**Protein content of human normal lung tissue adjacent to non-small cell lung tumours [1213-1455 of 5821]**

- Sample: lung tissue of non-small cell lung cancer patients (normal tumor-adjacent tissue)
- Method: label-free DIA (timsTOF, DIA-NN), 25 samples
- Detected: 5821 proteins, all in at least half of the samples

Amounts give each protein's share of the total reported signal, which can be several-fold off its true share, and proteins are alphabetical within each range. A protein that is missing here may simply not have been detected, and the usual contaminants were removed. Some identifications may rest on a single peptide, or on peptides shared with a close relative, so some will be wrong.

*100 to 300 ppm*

| Gene | Accession | Protein |
| --- | --- | --- |
| ABCA3 | Q99758 | Phospholipid-transporting ATPase ABCA3 |
| ACO1 | P21399 | Cytoplasmic aconitate hydratase |
| ADK | P55263 | Adenosine kinase |
| AIP | O00170 | AH receptor-interacting protein |
| ALYREF | Q86V81 | THO complex subunit 4 |
| APOL2 | Q9BQE5 | Apolipoprotein L2 |
| ASB6 | Q9NWX5 | Ankyrin repeat and SOCS box protein 6 |
| ATP1B1 | P05026 | Sodium/potassium-transporting ATPase subunit beta-1 |
| ATP2B1/ATP2B4/ATP2B3 | P20020 | Plasma membrane calcium-transporting ATPase 1 |
| ATP5IF1 | Q9UII2 | ATPase inhibitor, mitochondrial |
| ATP6V1E1 | P36543 | V-type proton ATPase subunit E 1 |
| BAX | Q07812 | Apoptosis regulator BAX |
| C8A | P07357 | Complement component C8 alpha chain |
| CAMK2D | Q13557 | Calcium/calmodulin-dependent protein kinase type II subunit delta |
| CARHSP1 | Q9Y2V2 | Calcium-regulated heat-stable protein 1 |
| CD93 | Q9NPY3 | Complement component C1q receptor |
| CDH5 | P33151 | Cadherin-5 |
| CDV3 | Q9UKY7 | Protein CDV3 homolog |
| CNP | P09543 | 2',3'-cyclic-nucleotide 3'-phosphodiesterase |
| COL15A1 | P39059 | Collagen alpha-1(XV) chain |
| COPG2/COPG1 | Q9UBF2 | Coatomer subunit gamma-2 |
| COPZ1 | P61923 | Coatomer subunit zeta-1 |
| CTBP2/CTBP1 | P56545 | C-terminal-binding protein 2 |
| CUTA | O60888 | Protein CutA |
| CYBA | P13498 | Cytochrome b-245 light chain |
| CYC1 | P08574 | Cytochrome c1, heme protein, mitochondrial |
| CYRIA/CYRIB | Q9H0Q0 | CYFIP-related Rac1 interactor A |
| DBN1 | Q16643 | Drebrin |
| DCTN1 | Q14203 | Dynactin subunit 1 |
| DCTN3 | O75935 | Dynactin subunit 3 |
| DCXR | Q7Z4W1 | L-xylulose reductase |
| DEK | P35659 | Protein DEK |
| DHRS4 | Q9BTZ2 | Dehydrogenase/reductase SDR family member 4 |
| DHX15 | O43143 | ATP-dependent RNA helicase DHX15 |
| DNAJA2 | O60884 | DnaJ homolog subfamily A member 2 |
| DPP3 | Q9NY33 | Dipeptidyl peptidase 3 |
| EIF1 | P41567 | Eukaryotic translation initiation factor 1 |
| EIF1AY/EIF1AX | O14602 | Eukaryotic translation initiation factor 1A, Y-chromosomal |
| EIF3C | Q99613 | Eukaryotic translation initiation factor 3 subunit C |
| EIF3L | Q9Y262 | Eukaryotic translation initiation factor 3 subunit L |
| EIF4B | P23588 | Eukaryotic translation initiation factor 4B |
| EIF4H | Q15056 | Eukaryotic translation initiation factor 4H |
| ELOB | Q15370 | Elongin-B |
| EML4 | Q9HC35 | Echinoderm microtubule-associated protein-like 4 |
| ENPEP | Q07075 | Glutamyl aminopeptidase |
| EPB42 | P16452 | Protein 4.2 |
| ERGIC1 | Q969X5 | Endoplasmic reticulum-Golgi intermediate compartment protein 1 |
| ESYT2 | A0FGR8 | Extended synaptotagmin-2 |
| F9 | P00740 | Coagulation factor IX |
| FCER1G | P30273 | High affinity immunoglobulin epsilon receptor subunit gamma |
| FCGRT | P55899 | IgG receptor FcRn large subunit p51 |
| FMOD | Q06828 | Fibromodulin |
| GAA | P10253 | Lysosomal alpha-glucosidase |
| GART | P22102 | Trifunctional purine biosynthetic protein adenosine-3 |
| GET3 | O43681 | ATPase GET3 |
| GIMAP1 | Q8WWP7 | GTPase IMAP family member 1 |
| GNAQ | P50148 | Guanine nucleotide-binding protein G(q) subunit alpha |
| GNPDA1 | P46926 | Glucosamine-6-phosphate deaminase 1 |
| GNS | P15586 | N-acetylglucosamine-6-sulfatase |
| GOT1 | P17174 | Aspartate aminotransferase, cytoplasmic |
| GPD1L | Q8N335 | Glycerol-3-phosphate dehydrogenase 1-like protein |
| GPX4 | P36969 | Phospholipid hydroperoxide glutathione peroxidase GPX4 |
| GSPT1 | P15170 | Eukaryotic peptide chain release factor GTP-binding subunit ERF3A |
| GSTT1 | P30711 | Glutathione S-transferase theta-1 |
| H2AC18 | Q6FI13 | Histone H2A type 2-A |
| HDAC1/HDAC2 | Q13547 | Histone deacetylase 1 |
| HDLBP | Q00341 | Vigilin |
| HEXA | P06865 | Beta-hexosaminidase subunit alpha |
| HIBADH | P31937 | 3-hydroxyisobutyrate dehydrogenase, mitochondrial |
| HIBCH | Q6NVY1 | 3-hydroxyisobutyryl-CoA hydrolase, mitochondrial |
| HINT2 | Q9BX68 | Adenosine 5'-monophosphoramidase HINT2 |
| HNMT | P50135 | Histamine N-methyltransferase |
| HSPA4 | P34932 | Heat shock 70 kDa protein 4 |
| IGKV4-1 | P06312 | Immunoglobulin kappa variable 4-1 |
| IMPA1 | P29218 | Inositol monophosphatase 1 |
| KTN1 | Q86UP2 | Kinectin |
| LPCAT1 | Q8NF37 | Lysophosphatidylcholine acyltransferase 1 |
| MACF1 | Q9UPN3 | Microtubule-actin cross-linking factor 1, isoforms 1/2/3/4/5 |
| MAGT1 | Q9H0U3 | Dolichyl-diphosphooligosaccharide--protein glycosyltransferase subunit MAGT1 |
| MATR3 | P43243 | Matrin-3 |
| MCTS1 | Q9ULC4 | Malignant T-cell-amplified sequence 1 |
| MGST3 | O14880 | Glutathione S-transferase 3, mitochondrial |
| MMRN2 | Q9H8L6 | Multimerin-2 |
| MRC1 | P22897 | Macrophage mannose receptor 1 |
| MRPL39 | Q9NYK5 | Large ribosomal subunit protein mL39 |
| MYO1D | O94832 | Unconventional myosin-Id |
| MZB1 | Q8WU39 | Marginal zone B- and B1-cell-specific protein |
| NAGK | Q9UJ70 | N-acetyl-D-glucosamine kinase |
| NCEH1 | Q6PIU2 | Neutral cholesterol ester hydrolase 1 |
| NDUFA2 | O43678 | NADH dehydrogenase [ubiquinone] 1 alpha subcomplex subunit 2 |
| NDUFB4 | O95168 | NADH dehydrogenase [ubiquinone] 1 beta subcomplex subunit 4 |
| NEDD8 | Q15843 | Ubiquitin-like protein NEDD8 |
| NRM | Q8IXM6 | Nurim |
| NSFL1C | Q9UNZ2 | NSFL1 cofactor p47 |
| NUDT21 | O43809 | Cleavage and polyadenylation specificity factor subunit 5 |
| NUMA1 | Q14980 | Nuclear mitotic apparatus protein 1 |
| NUP93 | Q8N1F7 | Nuclear pore complex protein Nup93 |
| OCIAD1 | Q9NX40 | OCIA domain-containing protein 1 |
| PARP1 | P09874 | Poly [ADP-ribose] polymerase 1 |
| PCBP2 | Q15366 | Poly(rC)-binding protein 2 |
| PCK2 | Q16822 | Phosphoenolpyruvate carboxykinase [GTP], mitochondrial |
| PCNA | P12004 | Proliferating cell nuclear antigen |
| PDCD6 | O75340 | Programmed cell death protein 6 |
| PFDN2 | Q9UHV9 | Prefoldin subunit 2 |
| PGLYRP2 | Q96PD5 | N-acetylmuramoyl-L-alanine amidase |
| PHGDH | O43175 | D-3-phosphoglycerate dehydrogenase |
| PICALM | Q13492 | Phosphatidylinositol-binding clathrin assembly protein |
| PITPNA | Q00169 | Phosphatidylinositol transfer protein alpha isoform |
| PLPBP | O94903 | Pyridoxal phosphate homeostasis protein |
| PLS1 | Q14651 | Plastin-1 |
| POLD1 | P28340 | DNA polymerase delta catalytic subunit |
| PON1 | P27169 | Serum paraoxonase/arylesterase 1 |
| PPP1CC/PPP1CA/PPP1CB | P36873 | Serine/threonine-protein phosphatase PP1-gamma catalytic subunit |
| PPP1R12A | O14974 | Protein phosphatase 1 regulatory subunit 12A |
| PPP1R7 | Q15435 | Protein phosphatase 1 regulatory subunit 7 |
| PPP2CB/PPP2CA | P62714 | Serine/threonine-protein phosphatase 2A catalytic subunit beta isoform |
| PSMA2 | P25787 | Proteasome subunit alpha type-2 |
| PSMB6 | P28072 | Proteasome subunit beta type-6 |
| PSMB8 | P28062 | Proteasome subunit beta type-8 |
| PSMC4 | P43686 | 26S proteasome regulatory subunit 6B |
| PSMC6 | P62333 | 26S proteasome regulatory subunit 10B |
| PSMD1 | Q99460 | 26S proteasome non-ATPase regulatory subunit 1 |
| PSMD3 | O43242 | 26S proteasome non-ATPase regulatory subunit 3 |
| PSMD9 | O00233 | 26S proteasome non-ATPase regulatory subunit 9 |
| PTPA | Q15257 | Serine/threonine-protein phosphatase 2A activator |
| PYCARD | Q9ULZ3 | Apoptosis-associated speck-like protein containing a CARD |
| RAB8B | Q92930 | Ras-related protein Rab-8B |
| RNPEP | Q9H4A4 | Aminopeptidase B |
| RO60 | P10155 | RNA-binding protein RO60 |
| RPS29 | P62273 | Small ribosomal subunit protein uS14 |
| RPS6KA3/RPS6KA1 | P51812 | Ribosomal protein S6 kinase alpha-3 |
| RRAGA | Q7L523 | Ras-related GTP-binding protein A |
| RTCB | Q9Y3I0 | RNA-splicing ligase RtcB homolog |
| S100A16 | Q96FQ6 | Protein S100-A16 |
| SAFB2/SAFB | Q14151 | Scaffold attachment factor B2 |
| SARNP | P82979 | SAP domain-containing ribonucleoprotein |
| SCCPDH | Q8NBX0 | Saccharopine dehydrogenase-like oxidoreductase |
| SCPEP1 | Q9HB40 | Retinoid-inducible serine carboxypeptidase |
| SEC11C | Q9BY50 | Signal peptidase complex catalytic subunit SEC11C |
| SEC23A/SEC23B | Q15436 | Protein transport protein Sec23A |
| SEC31A | O94979 | Protein transport protein Sec31A |
| SEC61B | P60468 | Protein transport protein Sec61 subunit beta |
| SERPINA4 | P29622 | Kallistatin |
| SERPINA6 | P08185 | Corticosteroid-binding globulin |
| SF3B3 | Q15393 | Splicing factor 3B subunit 3 |
| SLC25A20 | O43772 | Mitochondrial carnitine/acylcarnitine carrier protein |
| SLC35A4 | L0R6Q1 | SLC35A4 upstream open reading frame protein |
| SNRPA1 | P09661 | U2 small nuclear ribonucleoprotein A' |
| SNX12 | Q9UMY4 | Sorting nexin-12 |
| SPCS3 | P61009 | Signal peptidase complex subunit 3 |
| STOML2 | Q9UJZ1 | Stomatin-like protein 2, mitochondrial |
| SUCLA2 | Q9P2R7 | Succinate--CoA ligase [ADP-forming] subunit beta, mitochondrial |
| SUN2 | Q9UH99 | SUN domain-containing protein 2 |
| TECR | Q9NZ01 | Very-long-chain enoyl-CoA reductase |
| THBS1 | P07996 | Thrombospondin-1 |
| THYN1 | Q9P016 | Thymocyte nuclear protein 1 |
| TINAGL1 | Q9GZM7 | Tubulointerstitial nephritis antigen-like |
| TMED9 | Q9BVK6 | Transmembrane emp24 domain-containing protein 9 |
| TPD52L2 | O43399 | Tumor protein D54 |
| TPT1 | P13693 | Translationally-controlled tumor protein |
| TRA2B | P62995 | Transformer-2 protein homolog beta |
| TST | Q16762 | Thiosulfate sulfurtransferase |
| U2AF1 | Q01081 | Splicing factor U2AF 35 kDa subunit |
| UFL1 | O94874 | E3 UFM1-protein ligase 1 |
| UGGT1 | Q9NYU2 | UDP-glucose:glycoprotein glucosyltransferase 1 |
| UTRN | P46939 | Utrophin |
| VAMP5 | O95183 | Vesicle-associated membrane protein 5 |
| VAMP8 | Q9BV40 | Vesicle-associated membrane protein 8 |
| VCAN | P13611 | Versican core protein |
| VKORC1 | Q9BQB6 | Vitamin K epoxide reductase complex subunit 1 |
| WFS1 | O76024 | Wolframin |
| XPO1 | O14980 | Exportin-1 |

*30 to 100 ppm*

| Symbol | Protein id | Protein |
| --- | --- | --- |
| AARS1 | P49588 | Alanine--tRNA ligase, cytoplasmic |
| ALDH3B1/ALDH3B2 | P43353 | Aldehyde dehydrogenase family 3 member B1 |
| AP1M1 | Q9BXS5 | AP-1 complex subunit mu-1 |
| ATP6V1H | Q9UI12 | V-type proton ATPase subunit H |
| C1QBP | Q07021 | Complement component 1 Q subcomponent-binding protein, mitochondrial |
| CELF2 | O95319 | CUGBP Elav-like family member 2 |
| CIRBP | Q14011 | Cold-inducible RNA-binding protein |
| COL1A2 | P08123 | Collagen alpha-2(I) chain |
| CRYAB | P02511 | Alpha-crystallin B chain |
| DNAJC8 | O75937 | DnaJ homolog subfamily C member 8 |
| EIF4E | P06730 | Eukaryotic translation initiation factor 4E |
| EMD | P50402 | Emerin |
| ERG28 | Q9UKR5 | Ergosterol biosynthetic protein 28 homolog |
| F12 | P00748 | Coagulation factor XII |
| FDX1 | P10109 | Adrenodoxin, mitochondrial |
| FUNDC2 | Q9BWH2 | FUN14 domain-containing protein 2 |
| FYN/YES1/LYN/… | P06241 | Tyrosine-protein kinase Fyn |
| GLRX3 | O76003 | Glutaredoxin-3 |
| HM13 | Q8TCT9 | Signal peptide peptidase |
| IGLV8-61 | A0A075B6I0 | Immunoglobulin lambda variable 8-61 |
| IMPDH2 | P12268 | Inosine-5'-monophosphate dehydrogenase 2 |
| ISYNA1 | Q9NPH2 | Inositol-3-phosphate synthase 1 |
| ITGA6 | P23229 | Integrin alpha-6 |
| JUP | P14923 | Junction plakoglobin |
| LHPP | Q9H008 | Phospholysine phosphohistidine inorganic pyrophosphate phosphatase |
| LIMCH1 | Q9UPQ0 | LIM and calponin homology domains-containing protein 1 |
| LIN7C | Q9NUP9 | Protein lin-7 homolog C |
| LONP1 | P36776 | Lon protease homolog, mitochondrial |
| LYPLA2 | O95372 | Acyl-protein thioesterase 2 |
| MESD | Q14696 | LRP chaperone MESD |
| MFSD10 | Q14728 | Major facilitator superfamily domain-containing protein 10 |
| MTCH1 | Q9NZJ7 | Mitochondrial carrier homolog 1 |
| NDUFA10 | O95299 | NADH dehydrogenase [ubiquinone] 1 alpha subcomplex subunit 10, mitochondrial |
| NDUFB3 | O43676 | NADH dehydrogenase [ubiquinone] 1 beta subcomplex subunit 3 |
| NDUFB8 | O95169 | NADH dehydrogenase [ubiquinone] 1 beta subcomplex subunit 8, mitochondrial |
| NDUFS3 | O75489 | NADH dehydrogenase [ubiquinone] iron-sulfur protein 3, mitochondrial |
| NHERF2 | Q15599 | Na(+)/H(+) exchange regulatory cofactor NHE-RF2 |
| NOP56 | O00567 | Nucleolar protein 56 |
| PDCD10 | Q9BUL8 | Programmed cell death protein 10 |
| PDIA5 | Q14554 | Protein disulfide-isomerase A5 |
| PODN | Q7Z5L7 | Podocan |
| PPP1CA | P62136 | Serine/threonine-protein phosphatase PP1-alpha catalytic subunit |
| PSMC5 | P62195 | 26S proteasome regulatory subunit 8 |
| PSMD12 | O00232 | 26S proteasome non-ATPase regulatory subunit 12 |
| PTGIS | Q16647 | Prostacyclin synthase |
| QARS1 | P47897 | Glutamine--tRNA ligase |
| QKI | Q96PU8 | KH domain-containing RNA-binding protein QKI |
| RBBP4 | Q09028 | Histone-binding protein RBBP4 |
| REXO2 | Q9Y3B8 | Oligoribonuclease, mitochondrial |
| RMDN3 | Q96TC7 | Regulator of microtubule dynamics protein 3 |
| RNPS1 | Q15287 | RNA-binding protein with serine-rich domain 1 |
| SF3B1 | O75533 | Splicing factor 3B subunit 1 |
| SHMT2 | P34897 | Serine hydroxymethyltransferase, mitochondrial |
| SLC25A6 | P12236 | ADP/ATP translocase 3 |
| SNRNP70 | P08621 | U1 small nuclear ribonucleoprotein 70 kDa |
| SNRPA | P09012 | U1 small nuclear ribonucleoprotein A |
| SNX6 | Q9UNH7 | Sorting nexin-6 |
| SORBS1 | Q9BX66 | Sorbin and SH3 domain-containing protein 1 |
| SRSF9 | Q13242 | Serine/arginine-rich splicing factor 9 |
| STK24 | Q9Y6E0 | Serine/threonine-protein kinase 24 |
| SUMO1P1/SUMO1 | G2XKQ0 | Small ubiquitin-related modifier 5 |
| TAP2 | Q03519 | Antigen peptide transporter 2 |
| TFAM | Q00059 | Transcription factor A, mitochondrial |
| TFRC | P02786 | Transferrin receptor protein 1 |
| THEM6 | Q8WUY1 | Protein THEM6 |
| TMEM119 | Q4V9L6 | Transmembrane protein 119 |
| TOP1/TOP1MT | P11387 | DNA topoisomerase 1 |
| U2AF2 | P26368 | Splicing factor U2AF 65 kDa subunit |
| UGGT2/UGGT1 | Q9NYU1 | UDP-glucose:glycoprotein glucosyltransferase 2 |
| USO1 | O60763 | General vesicular transport factor p115 |
| YARS1 | P54577 | Tyrosine--tRNA ligase, cytoplasmic |